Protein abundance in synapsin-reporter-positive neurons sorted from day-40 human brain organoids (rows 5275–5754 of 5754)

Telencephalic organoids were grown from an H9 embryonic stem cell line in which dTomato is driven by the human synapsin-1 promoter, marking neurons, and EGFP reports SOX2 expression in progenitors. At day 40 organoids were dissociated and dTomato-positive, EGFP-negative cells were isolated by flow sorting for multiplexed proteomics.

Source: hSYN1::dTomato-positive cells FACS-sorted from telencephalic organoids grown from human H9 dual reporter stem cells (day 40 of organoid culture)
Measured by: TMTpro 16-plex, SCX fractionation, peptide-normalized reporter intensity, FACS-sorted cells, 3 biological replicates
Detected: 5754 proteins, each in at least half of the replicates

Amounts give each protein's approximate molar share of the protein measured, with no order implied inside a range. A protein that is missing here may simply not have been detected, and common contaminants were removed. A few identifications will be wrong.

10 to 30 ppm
ARHGAP23 (Rho GTPase-activating protein 23)
CENPU (Centromere protein U)
CLYBL (Citramalyl-CoA lyase, mitochondrial)
CNNM3 (Metal transporter CNNM3)
CPNE6 (Copine-6)
CROT (Peroxisomal carnitine O-octanoyltransferase)
CSNK1D (Casein kinase I isoform delta)
DNMT3B (DNA (cytosine-5)-methyltransferase 3B)
EDEM3 (ER degradation-enhancing alpha-mannosidase-like protein 3)
FRYL (Protein furry homolog-like)
GINS1 (DNA replication complex GINS protein PSF1)
GPSM2 (G-protein-signaling modulator 2)
GSN (Gelsolin)
HAUS4 (HAUS augmin-like complex subunit 4)
IKBKB (Inhibitor of nuclear factor kappa-B kinase subunit beta)
KIF15 (Kinesin-like protein KIF15)
MTFMT (Methionyl-tRNA formyltransferase, mitochondrial)
NCAM2 (Neural cell adhesion molecule 2)
PEX1 (Peroxisomal ATPase PEX1)
SH3BP4 (SH3 domain-binding protein 4)
SHROOM2 (Protein Shroom2)
SPATS2 (Spermatogenesis-associated serine-rich protein 2)
STAT2 (Signal transducer and activator of transcription 2)
TAF2 (Transcription initiation factor TFIID subunit 2)
TSTD2 (Thiosulfate sulfurtransferase/rhodanese-like domain-containing protein 2)
UBN2 (Ubinuclein-2)
ZNF319 (Zinc finger protein 319)

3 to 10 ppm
ABCA3 (Phospholipid-transporting ATPase ABCA3)
ABCB8 (Mitochondrial potassium channel ATP-binding subunit)
ABCD4 (Lysosomal cobalamin transporter ABCD4)
ABL2 (Tyrosine-protein kinase ABL2)
ACAP2 (Arf-GAP with coiled-coil, ANK repeat and PH domain-containing protein 2)
ADAM9 (Disintegrin and metalloproteinase domain-containing protein 9)
ADNP2 (Activity-dependent neuroprotector homeobox protein 2)
AFTPH (Aftiphilin)
AHNAK (Neuroblast differentiation-associated protein AHNAK)
ALDH1A2 (Retinal dehydrogenase 2)
ALG13 (UDP-N-acetylglucosamine transferase subunit ALG13)
AMBRA1 (Activating molecule in BECN1-regulated autophagy protein 1)
AMOT (Angiomotin)
AMOTL2 (Angiomotin-like protein 2)
ANK3 (Ankyrin-3)
ANKRD11 (Ankyrin repeat domain-containing protein 11)
ANKRD12 (Ankyrin repeat domain-containing protein 12)
ANO10 (Anoctamin-10)
AP4B1 (AP-4 complex subunit beta-1)
AP4E1 (AP-4 complex subunit epsilon-1)
APC (Adenomatous polyposis coli protein)
APC2 (Adenomatous polyposis coli protein 2)
APLP1 (Amyloid beta precursor like protein 1)
ARAF (Serine/threonine-protein kinase A-Raf)
ARFGEF2 (Brefeldin A-inhibited guanine nucleotide-exchange protein 2)
ARHGAP32 (Rho GTPase-activating protein 32)
ARHGAP39 (Rho GTPase-activating protein 39)
ARHGEF40 (Rho guanine nucleotide exchange factor 40)
ARHGEF6 (Rho guanine nucleotide exchange factor 6)
ARMC9 (LisH domain-containing protein ARMC9)
ARNT (Aryl hydrocarbon receptor nuclear translocator)
ASB6 (Ankyrin repeat and SOCS box protein 6)
ASIC1 (Acid-sensing ion channel 1)
ATP2B2 (Plasma membrane calcium-transporting ATPase 2)
ATP6V0A2 (V-type proton ATPase 116 kDa subunit a 2)
AURKB (Aurora kinase B)
B4GALNT4 (N-acetyl-beta-glucosaminyl-glycoprotein 4-beta-N-acetylgalactosaminyltransferase 1)
BACH1 (Transcription regulator protein BACH1)
BBS1 (BBSome complex member BBS1)
BCAN (Brevican core protein)
BCAS3 (BCAS3 microtubule associated cell migration factor)
BICD1 (Protein bicaudal D homolog 1)
BLTP2 (Bridge-like lipid transfer protein family member 2)
BLTP3A (Bridge-like lipid transfer protein family member 3A)
BMPR2 (Bone morphogenetic protein receptor type-2)
BRPF3 (Bromodomain and PHD finger-containing protein 3)
BRWD3 (Bromodomain and WD repeat-containing protein 3)
BTBD2 (BTB/POZ domain-containing protein 2)
BTD (Biotinidase)
C18orf21 (UPF0711 protein C18orf21)
CABIN1 (Calcineurin-binding protein cabin-1)
CACNB1 (Voltage-dependent L-type calcium channel subunit beta-1)
CAMKK1 (Calcium/calmodulin-dependent protein kinase kinase 1)
CARMIL1 (F-actin-uncapping protein LRRC16A)
CARMIL3 (Capping protein, Arp2/3 and myosin-I linker protein 3)
CBARP (Voltage-dependent calcium channel beta subunit-associated regulatory protein)
CBLB (E3 ubiquitin-protein ligase CBL-B)
CCNA2 (Cyclin-A2)
CDK5RAP1 (Mitochondrial tRNA methylthiotransferase CDK5RAP1)
CDK5RAP2 (CDK5 regulatory subunit-associated protein 2)
CECR2 (Chromatin remodeling regulator CECR2)
CENPL (Centromere protein L)
CENPT (Centromere protein T)
CEP192 (Centrosomal protein of 192 kDa)
CEP250 (Centrosome-associated protein CEP250)
CEP350 (Centrosome-associated protein 350)
CHSY1 (Chondroitin sulfate synthase 1)
CHTF18 (Chromosome transmission fidelity protein 18 homolog)
CIC (Protein capicua homolog)
CIP2A (Protein CIP2A)
CKAP2 (Cytoskeleton-associated protein 2)
CNKSR2 (Connector enhancer of kinase suppressor of ras 2)
COL1A1 (Collagen alpha-1(I) chain)
COL1A2 (Collagen alpha-2(I) chain)
COL6A2 (Collagen alpha-2(VI) chain)
CPS1 (Carbamoyl-phosphate synthase [ammonia], mitochondrial)
CRB2 (Protein crumbs homolog 2)
CUL7 (Cullin-7)
CUX2 (Homeobox protein cut-like 2)
CYB5R4 (Cytochrome b5 reductase 4)
CYLD (Ubiquitin carboxyl-terminal hydrolase CYLD)
DACT1 (Dapper homolog 1)
DCAF6 (DDB1- and CUL4-associated factor 6)
DDR1 (Epithelial discoidin domain-containing receptor 1)
DDX28 (Probable ATP-dependent RNA helicase DDX28)
DDX31 (ATP-dependent DNA helicase DDX31)
DENND4C (DENN domain-containing protein 4C)
DEPDC5 (GATOR1 complex protein DEPDC5)
DIAPH2 (Protein diaphanous homolog 2)
DIS3L (DIS3-like exonuclease 1)
DLG5 (Disks large homolog 5)
DLGAP1 (Disks large-associated protein 1)
DMXL1 (DmX-like protein 1)
DNA2 (DNA replication ATP-dependent helicase/nuclease DNA2)
DNAJB4 (DnaJ homolog subfamily B member 4)
DOCK11 (Dedicator of cytokinesis protein 11)
DOP1B (Protein DOP1B)
DPP8 (Dipeptidyl peptidase 8)
DROSHA (Ribonuclease 3)
DYNC2H1 (Cytoplasmic dynein 2 heavy chain 1)
EFR3B (Protein EFR3 homolog B)
EIF2AK4 (eIF-2-alpha kinase GCN2)
ELL (RNA polymerase II elongation factor ELL)
ELMO1 (Engulfment and cell motility protein 1)
EPHA3 (Ephrin type-A receptor 3)
EPHA7 (Ephrin type-A receptor 7)
EPHB2 (Ephrin type-B receptor 2)
ERAL1 (GTPase Era, mitochondrial)
ERBIN (Erbin)
ERCC6 (DNA excision repair protein ERCC-6)
ESRRA (Steroid hormone receptor ERR1)
FAM13A (Protein FAM13A)
FAM193A (Protein FAM193A)
FANCD2 (Fanconi anemia group D2 protein)
FASTKD1 (FAST kinase domain-containing protein 1, mitochondrial)
FASTKD2 (FAST kinase domain-containing protein 2, mitochondrial)
FBXW9 (F-box/WD repeat-containing protein 9)
FER (Tyrosine-protein kinase Fer)
FEZF2 (Fez family zinc finger protein 2)
FGD1 (FYVE, RhoGEF and PH domain-containing protein 1)
FZD3 (Frizzled-3)
GALT (Galactose-1-phosphate uridylyltransferase)
GAREM1 (GRB2-associated and regulator of MAPK protein 1)
GGA2 (ADP-ribosylation factor-binding protein GGA2)
GIGYF1 (GRB10-interacting GYF protein 1)
GPATCH2 (G patch domain-containing protein 2)
GPX8 (Probable glutathione peroxidase 8)
GRAMD1B (Protein Aster-B)
GRN (Progranulin)
HACE1 (E3 ubiquitin-protein ligase HACE1)
HAUS5 (HAUS augmin-like complex subunit 5)
HDAC7 (Histone deacetylase 7)
HDAC9 (Histone deacetylase 9)
HEATR6 (HEAT repeat-containing protein 6)
HECW2 (E3 ubiquitin-protein ligase HECW2)
HELZ (Probable helicase with zinc finger domain)
HERC1 (Probable E3 ubiquitin-protein ligase HERC1)
HPS4 (BLOC-3 complex member HPS4)
HPS6 (BLOC-2 complex member HPS6)
HS6ST2 (Heparan-sulfate 6-O-sulfotransferase 2)
HSPG2 (Basement membrane-specific heparan sulfate proteoglycan core protein)
IFT172 (Intraflagellar transport protein 172 homolog)
IFT56 (Intraflagellar transport protein 56)
INTS8 (Integrator complex subunit 8)
IREB2 (Iron-responsive element-binding protein 2)
IRS2 (Insulin receptor substrate 2)
ITGA6 (Integrin alpha-6)
JADE1 (Protein Jade-1)
JADE3 (Protein Jade-3)
JMJD1C (Probable JmjC domain-containing histone demethylation protein 2C)
KAT6B (Histone acetyltransferase KAT6B)
KDM4C (Lysine-specific demethylase 4C)
KDM6B (Lysine-specific demethylase 6B)
KEAP1 (Kelch-like ECH-associated protein 1)
KIAA1217 (Sickle tail protein homolog)
KIF22 (Kinesin-like protein KIF22)
KIF23 (Kinesin-like protein KIF23)
KLHL42 (Kelch-like protein 42)
KMT2B (Histone-lysine N-methyltransferase 2B)
KMT2D (Histone-lysine N-methyltransferase 2D)
KMT2E (Inactive histone-lysine N-methyltransferase 2E)
KMT5A (N-lysine methyltransferase KMT5A)
KMT5B (Histone-lysine N-methyltransferase KMT5B)
KMT5C (Histone-lysine N-methyltransferase KMT5C)
KNTC1 (Kinetochore-associated protein 1)
LARP6 (La-related protein 6)
LATS1 (Serine/threonine-protein kinase LATS1)
LIPE (Hormone-sensitive lipase)
LMF1 (Lipase maturation factor 1)
LMTK2 (Serine/threonine-protein kinase LMTK2)
LPIN2 (Phosphatidate phosphatase LPIN2)
LRBA (Lipopolysaccharide-responsive and beige-like anchor protein)
LRCH3 (DISP complex protein LRCH3)
LTN1 (E3 ubiquitin-protein ligase listerin)
MAGI3 (Membrane-associated guanylate kinase, WW and PDZ domain-containing protein 3)
MAML1 (Mastermind-like protein 1)
MAN2A2 (Alpha-mannosidase 2x)
MAPK8IP1 (C-Jun-amino-terminal kinase-interacting protein 1)
MBIP (MAP3K12-binding inhibitory protein 1)
MDM1 (Nuclear protein MDM1)
MED13 (Mediator of RNA polymerase II transcription subunit 13)
MED13L (Mediator of RNA polymerase II transcription subunit 13-like)
METTL2B (tRNA N(3)-cytidine methyltransferase METTL2B)
MGAT5 (Alpha-1,6-mannosylglycoprotein 6-beta-N-acetylglucosaminyltransferase A)
MIB1 (E3 ubiquitin-protein ligase MIB1)
MINK1 (Misshapen-like kinase 1)
MN1 (Transcriptional activator MN1)
MOV10 (Helicase MOV-10)
MOXD1 (DBH-like monooxygenase protein 1)
MPDZ (Multiple PDZ domain protein)
MPP1 (55 kDa erythrocyte membrane protein)
MTFR1 (Mitochondrial fission regulator 1)
MTM1 (Myotubularin)
MYCBP2 (E3 ubiquitin-protein ligase MYCBP2)
MYO10 (Unconventional myosin-X)
MYO1C (Unconventional myosin-Ic)
NADSYN1 (Glutamine-dependent NAD(+) synthetase)
NCAPD3 (Condensin-2 complex subunit D3)
NCAPG2 (Condensin-2 complex subunit G2)
NCAPH2 (Condensin-2 complex subunit H2)
NCOA1 (Nuclear receptor coactivator 1)
NEDD4 (E3 ubiquitin-protein ligase NEDD4)
NFKB1 (Nuclear factor NF-kappa-B p105 subunit)
NFKB2 (Nuclear factor NF-kappa-B p100 subunit)
NFKBIL1 (NF-kappa-B inhibitor-like protein 1)
NFX1 (Transcriptional repressor NF-X1)
NKTR (NK-tumor recognition protein)
NOM1 (Nucleolar MIF4G domain-containing protein 1)
NOMO2 (BOS complex subunit NOMO2)
NOS1AP (Carboxyl-terminal PDZ ligand of neuronal nitric oxide synthase protein)
NOTCH1 (Neurogenic locus notch homolog protein 1)
NPAS3 (Neuronal PAS domain-containing protein 3)
NRBP2 (Nuclear receptor-binding protein 2)
NRCAM (Neuronal cell adhesion molecule)
NRP2 (Neuropilin-2)
NYNRIN (Protein NYNRIN)
ODF2 (Outer dense fiber protein 2)
OPLAH (5-oxoprolinase)
OTUD4 (OTU domain-containing protein 4)
PACC1 (Proton-activated chloride channel)
PALD1 (Paladin)
PALS1 (Protein PALS1)
PAM (Peptidyl-glycine alpha-amidating monooxygenase)
PAN2 (PAN2-PAN3 deadenylation complex catalytic subunit PAN2)
PASK (PAS domain-containing serine/threonine-protein kinase)
PAXIP1 (PAX-interacting protein 1)
PCNT (Pericentrin)
PDE4B (3',5'-cyclic-AMP phosphodiesterase 4B)
PEG3 (Paternally-expressed gene 3 protein)
PHKG2 (Phosphorylase b kinase gamma catalytic chain, liver/testis isoform)
PHLPP1 (PH domain leucine-rich repeat-containing protein phosphatase 1)
PI4KA (Phosphatidylinositol 4-kinase alpha)
PIBF1 (Progesterone-induced-blocking factor 1)
PIGN (GPI ethanolamine phosphate transferase 1)
PLEKHA7 (Pleckstrin homology domain-containing family A member 7)
PLEKHG2 (Pleckstrin homology domain-containing family G member 2)
PLPP6 (Polyisoprenoid diphosphate/phosphate phosphohydrolase PLPP6)
PLPPR3 (Phospholipid phosphatase-related protein type 3)
PLXNA3 (Plexin-A3)
PLXNB1 (Plexin-B1)
PLXNC1 (Plexin-C1)
PNPLA6 (Patatin-like phospholipase domain-containing protein 6)
POLA2 (DNA polymerase alpha subunit B)
POLE (DNA polymerase epsilon catalytic subunit A)
POLR1A (DNA-directed RNA polymerase I subunit RPA1)
POLR1B (DNA-directed RNA polymerase I subunit RPA2)
POLRMT (DNA-directed RNA polymerase, mitochondrial)
PPM1D (Protein phosphatase 1D)
PPP1R12B (Protein phosphatase 1 regulatory subunit 12B)
PPP1R13B (Apoptosis-stimulating of p53 protein 1)
PPP2R5A (Serine/threonine-protein phosphatase 2A 56 kDa regulatory subunit alpha isoform)
PPP6R1 (Serine/threonine-protein phosphatase 6 regulatory subunit 1)
PRADC1 (Protease-associated domain-containing protein 1)
PRAG1 (Inactive tyrosine-protein kinase PRAG1)
PRDM15 (PR domain zinc finger protein 15)
PRDM16 (Histone-lysine N-methyltransferase PRDM16)
PRKCB (Protein kinase C beta type)
PROS1 (Vitamin K-dependent protein S)
PRR14L (Protein PRR14L)
PTCD1 (Pentatricopeptide repeat-containing protein 1, mitochondrial)
PTPRF (Receptor-type tyrosine-protein phosphatase F)
PTPRG (Receptor-type tyrosine-protein phosphatase gamma)
PUS7L (Pseudouridylate synthase PUS7L)
RADX (RPA-related protein RADX)
RASA2 (Ras GTPase-activating protein 2)
RASA3 (Ras GTPase-activating protein 3)
RASAL2 (Ras GTPase-activating protein nGAP)
RBL2 (Retinoblastoma-like protein 2)
RBM19 (Probable RNA-binding protein 19)
RC3H2 (Roquin-2)
RFTN2 (Raftlin-2)
RFX7 (DNA-binding protein RFX7)
RGL2 (Ral guanine nucleotide dissociation stimulator-like 2)
RICTOR (Rapamycin-insensitive companion of mTOR)
RIOK2 (Serine/threonine-protein kinase RIO2)
RIOX2 (Ribosomal oxygenase 2)
RLIM (E3 ubiquitin-protein ligase RLIM)
RNFT2 (E3 ubiquitin-protein ligase RNFT2)
RPAP1 (RNA polymerase II-associated protein 1)
RRN3 (RNA polymerase I-specific transcription initiation factor RRN3)
SALL1 (Sal-like protein 1)
SALL3 (Sal-like protein 3)
SARDH (Sarcosine dehydrogenase, mitochondrial)
SCUBE1 (Signal peptide, CUB and EGF-like domain-containing protein 1)
SELENOO (Protein adenylyltransferase SelO, mitochondrial)
SEMA4C (Semaphorin-4C)
SEMA5B (Semaphorin-5B)
SENP5 (Sentrin-specific protease 5)
SENP6 (Sentrin-specific protease 6)
SERPINB8 (Serpin B8)
SETX (Probable helicase senataxin)
SEZ6L2 (Seizure 6-like protein 2)
SFMBT1 (Scm-like with four MBT domains protein 1)
SH3BP5L (SH3 domain-binding protein 5-like)
SH3PXD2A (SH3 and PX domain-containing protein 2A)
SH3RF1 (E3 ubiquitin-protein ligase SH3RF1)
SHARPIN (Sharpin)
SHC3 (SHC-transforming protein 3)
SIPA1L3 (Signal-induced proliferation-associated 1-like protein 3)
SLC12A7 (Solute carrier family 12 member 7)
SLC12A9 (Solute carrier family 12 member 9)
SLC38A10 (Solute carrier family 38 member 10)
SLC4A7 (Sodium bicarbonate cotransporter 3)
SLC4A8 (Electroneutral sodium bicarbonate exchanger 1)
SLC9A7 (Sodium/hydrogen exchanger 7)
SMAD5 (Mothers against decapentaplegic homolog 5)
SMARCAL1 (SWI/SNF-related matrix-associated actin-dependent regulator of chromatin subfamily A-like protein 1)
SMARCD2 (SWI/SNF-related matrix-associated actin-dependent regulator of chromatin subfamily D member 2)
SMG5 (Nonsense-mediated mRNA decay factor SMG5)
SMG7 (Nonsense-mediated mRNA decay factor SMG7)
SNX29 (Sorting nexin-29)
SORL1 (Sortilin-related receptor)
SSH2 (Protein phosphatase Slingshot homolog 2)
ST18 (Suppression of tumorigenicity 18 protein)
STON1 (Stonin-1)
SULT1A1 (Sulfotransferase 1A1)
SUPT20H (Transcription factor SPT20 homolog)
SYNE1 (Nesprin-1)
TANGO6 (Transport and Golgi organization protein 6 homolog)
TATDN2 (3'-5' RNA nuclease TATDN2)
TBC1D1 (TBC1 domain family member 1)
TENM4 (Teneurin-4)
THRA (Thyroid hormone receptor alpha)
TJP2 (Tight junction protein 2)
TLK1 (Serine/threonine-protein kinase tousled-like 1)
TMEM143 (Transmembrane protein 143)
TMEM169 (Transmembrane protein 169)
TNC (Tenascin)
TNRC18 (Trinucleotide repeat-containing gene 18 protein)
TONSL (Tonsoku-like protein)
TOP3A (DNA topoisomerase 3-alpha)
TOPBP1 (DNA topoisomerase 2-binding protein 1)
TP53BP2 (Apoptosis-stimulating of p53 protein 2)
TRIM32 (E3 ubiquitin-protein ligase TRIM32)
TRIM47 (E3 ubiquitin-protein ligase TRIM47)
TRIM5 (Tripartite motif-containing protein 5)
TRIOBP (TRIO and F-actin-binding protein)
TRIP6 (Thyroid receptor-interacting protein 6)
TTBK1 (Tau-tubulin kinase 1)
TTC17 (Tetratricopeptide repeat protein 17)
TTC28 (Tetratricopeptide repeat protein 28)
TTF1 (Transcription termination factor 1)
TUT1 (Speckle targeted PIP5K1A-regulated poly(A) polymerase)
UBE3C (Ubiquitin-protein ligase E3C)
URB2 (Unhealthy ribosome biogenesis protein 2 homolog)
URGCP (Up-regulator of cell proliferation)
USP28 (Ubiquitin carboxyl-terminal hydrolase 28)
USP34 (Ubiquitin carboxyl-terminal hydrolase 34)
UVSSA (UV-stimulated scaffold protein A)
VLDLR (Very low-density lipoprotein receptor)
VPS13A (Intermembrane lipid transfer protein VPS13A)
VPS13C (Intermembrane lipid transfer protein VPS13C)
VWA8 (von Willebrand factor A domain-containing protein 8)
WDR17 (WD repeat-containing protein 17)
WDR19 (WD repeat-containing protein 19)
WDR35 (WD repeat-containing protein 35)
WDR81 (WD repeat-containing protein 81)
WEE1 (Wee1-like protein kinase)
WIPF3 (WAS/WASL-interacting protein family member 3)
YTHDC2 (3'-5' RNA helicase YTHDC2)
ZBTB12 (Zinc finger and BTB domain-containing protein 12)
ZBTB24 (Zinc finger and BTB domain-containing protein 24)
ZC3HAV1 (Zinc finger CCCH-type antiviral protein 1)
ZCCHC9 (Zinc finger CCHC domain-containing protein 9)
ZFC3H1 (Zinc finger C3H1 domain-containing protein)
ZFYVE26 (Zinc finger FYVE domain-containing protein 26)
ZFYVE9 (Zinc finger FYVE domain-containing protein 9)
ZNF184 (Zinc finger protein 184)
ZNF25 (Zinc finger protein 25)
ZNF276 (Zinc finger protein 276)
ZNF282 (Zinc finger protein 282)
ZNF490 (Zinc finger protein 490)
ZNF521 (Zinc finger protein 521)
ZNF555 (Zinc finger protein 555)
ZNF594 (Zinc finger protein 594)
ZNF646 (Zinc finger protein 646)
ZNF777 (Zinc finger protein 777)
ZNF91 (Zinc finger protein 91)
ZSCAN26 (Zinc finger and SCAN domain-containing protein 26)
ZSWIM8 (Zinc finger SWIM domain-containing protein 8)

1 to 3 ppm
ABCC4 (ATP-binding cassette sub-family C member 4)
ALMS1 (Centrosome-associated protein ALMS1)
ARFGEF3 (Brefeldin A-inhibited guanine nucleotide-exchange protein 3)
ARMCX4 (Armadillo repeat-containing X-linked protein 4)
ATG9A (Autophagy-related protein 9A)
BLM (RecQ-like DNA helicase BLM)
BSN (Protein bassoon)
CCDC8 (Coiled-coil domain-containing protein 8)
CDAN1 (Codanin-1)
CELSR2 (Cadherin EGF LAG seven-pass G-type receptor 2)
CELSR3 (Cadherin EGF LAG seven-pass G-type receptor 3)
CEP135 (Centrosomal protein of 135 kDa)
CEP290 (Centrosomal protein of 290 kDa)
CIT (Citron Rho-interacting kinase)
CLEC16A (Protein CLEC16A)
COL6A3 (Collagen alpha-3(VI) chain)
CRAMP1 (Protein cramped-like)
DLGAP5 (Disks large-associated protein 5)
DMD (Dystrophin)
ERBB2 (Receptor tyrosine-protein kinase erbB-2)
FGD6 (FYVE, RhoGEF and PH domain-containing protein 6)
FHDC1 (FH2 domain-containing protein 1)
GARRE1 (Granule associated Rac and RHOG effector protein 1)
GPRASP1 (G-protein coupled receptor-associated sorting protein 1)
HERC2 (E3 ubiquitin-protein ligase HERC2)
ICE1 (Little elongation complex subunit 1)
INCENP (Inner centromere protein)
IQGAP3 (Ras GTPase-activating-like protein IQGAP3)
KIF20A (Kinesin-like protein KIF20A)
KMT2C (Histone-lysine N-methyltransferase 2C)
LAMB2 (Laminin subunit beta-2)
MAP3K20 (Mitogen-activated protein kinase kinase kinase 20)
MYO5B (Unconventional myosin-Vb)
N4BP2 (NEDD4-binding protein 2)
NRXN2 (Neurexin-2)
OSBP2 (Oxysterol-binding protein 2)
PCLO (Protein piccolo)
PDE1C (Dual specificity calcium/calmodulin-dependent 3',5'-cyclic nucleotide phosphodiesterase 1C)
PHKA1 (Phosphorylase b kinase regulatory subunit alpha, skeletal muscle isoform)
PKP4 (Plakophilin-4)
PLEKHG3 (Pleckstrin homology domain-containing family G member 3)
PPP1R12C (Protein phosphatase 1 regulatory subunit 12C)
PXDN (Peroxidasin homolog)
RC3H1 (Roquin-1)
RNF213 (E3 ubiquitin-protein ligase RNF213)
SH3RF3 (E3 ubiquitin-protein ligase SH3RF3)
SIPA1L1 (Signal-induced proliferation-associated 1-like protein 1)
SLX4 (Structure-specific endonuclease subunit SLX4)
SYNM (Synemin)
SZT2 (KICSTOR complex protein SZT2)
TAB3 (TGF-beta-activated kinase 1 and MAP3K7-binding protein 3)
TACC3 (Transforming acidic coiled-coil-containing protein 3)
TAP1 (Antigen peptide transporter 1)
TASOR2 (Protein TASOR 2)
TGS1 (Trimethylguanosine synthase)
THBS1 (Thrombospondin-1)
TIAM2 (Rho guanine nucleotide exchange factor TIAM2)
TJAP1 (Tight junction-associated protein 1)
TRIM37 (E3 ubiquitin-protein ligase TRIM37)
TRIM56 (E3 ubiquitin-protein ligase TRIM56)
TSEN2 (tRNA-splicing endonuclease subunit Sen2)
TUBGCP6 (Gamma-tubulin complex component 6)
UGGT2 (UDP-glucose:glycoprotein glucosyltransferase 2)
UTRN (Utrophin)
VPS13D (Intermembrane lipid transfer protein VPS13D)
WDR24 (GATOR2 complex protein WDR24)
ZBED4 (Zinc finger BED domain-containing protein 4)
ZBTB25 (Zinc finger and BTB domain-containing protein 25)
ZNF791 (Zinc finger protein 791)

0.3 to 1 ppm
BLTP1 (Bridge-like lipid transfer protein family member 1)
NEDD9 (Enhancer of filamentation 1)
PTPN13 (Tyrosine-protein phosphatase non-receptor type 13)
ROBO1 (Roundabout homolog 1)